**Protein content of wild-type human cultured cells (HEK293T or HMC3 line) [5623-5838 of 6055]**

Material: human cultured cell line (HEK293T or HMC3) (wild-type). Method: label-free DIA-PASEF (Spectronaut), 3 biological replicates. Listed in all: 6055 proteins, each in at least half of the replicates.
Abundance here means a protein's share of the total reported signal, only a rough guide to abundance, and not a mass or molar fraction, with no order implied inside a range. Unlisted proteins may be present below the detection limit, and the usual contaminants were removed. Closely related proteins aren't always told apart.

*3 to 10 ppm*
A8KA33, cDNA FLJ76690, highly similar to Homo sapiens neuronal protein isoform a mRNA
ABAT
ABCB1
ABHD16A
ADAM15
ADAMTS1
AFTPH
ALAS1
ALG13
AMMECR1L
ANKRD46
ANO10
APLP2
ARHGAP11B
ARHGAP19
ARHGEF26
ARL6IP1
ARSA
ATRN
AUH
BACH1
BBS7
BLZF1
BRD9
BRIP1
BTBD1
C16orf87
C18orf21
C1orf50
CACHD1
CACNA2D1
CASP9
CCNDBP1
CCNL1
CDK16
CENPT
CEP135
CEP250
CFAP410
CHD3
CLMN
CNTN1
COA1
COMTD1
CORO1A
COX7A2L
CRADD
CRYBG3
DCAF6
DCTD
DHRS11
DMD
DPP8
DVL1/DVL1P1
EEF2K
EMSY
EPHA2
EPHA7
ERGIC2
FAM241A
FAM83H
FANCA
FANCG
FARP1
FBN2
FBXO11
FKBPL
FSTL1
GALNS
GATAD1
GGT7
GLCCI1
GON4L
GPBP1L1
GPCPD1
GTPBP2
HCFC2
HECTD4
HJURP
HOXA11
HOXD13
HSCB
ID4
IFT20
IFT43
ING1
INPP1
ITPR2
KANSL1
KDM2B
KDM3A
KIAA0930
KIF18A
KLHDC2
L3MBTL3
LDLR
LPGAT1
MAF1
MAPK8
MBD2
MCM9
METTL17
MEX3A
MGRN1
MITD1
MMS22L
MNX1
MPP7
MRPL30
MTNAP1
MYO19
NCEH1
ND4
NDOR1
NEK3
NFATC3
NFKB2
NFKBIE
NIN
NLRX1
NMRAL1
NR3C1
NRBF2
NSMCE2
ORC6
PAAT
PACC1
PALM
PAN3
PCCA
PCDH9
PCGF2
PCIF1
PDP1
PDSS1
PEX7
PIK3R1
PIK3R2
PIMREG
PLEKHF1
POLR2F
POM121
PRR11
R3HCC1
R3HDM2
RAB32
REEP3
RFX5
RICTOR
RLF
RMND1
RNASEL
RNF146
RNF185
RNF8
RPAIN
RPS6KA4
RPS6KB2
RREB1
RUSC1
RXRA
SAC3D1
SCAND1
SCLT1
SCYL3
SELENOO
SENP1
SERF2
SGPP1
SIN3B
SIPA1L1
SLC29A1
SLC35A2
SLC41A3
SNX14
SPIRE1
STAT6
STX3
SV2A
SZT2
TAF9B
TANC1
TAOK3
TAPT1
TBC1D22B
TECPR2
THAP12
THEM4
THEMIS2
TM2D3
TMED1
TMEM165
TMEM41B
TMOD1
TOP3A
TRAPPC9
TRIM37
TRIOBP
TTC17
UBE2B
UBE2J1
UBXN8
UMAD1
USE1
USP32
USP38
USP42
USP46
VGLL4
WNK3
ZBED1
ZC2HC1A
ZCCHC7
ZFAND1
ZFYVE19
ZNF316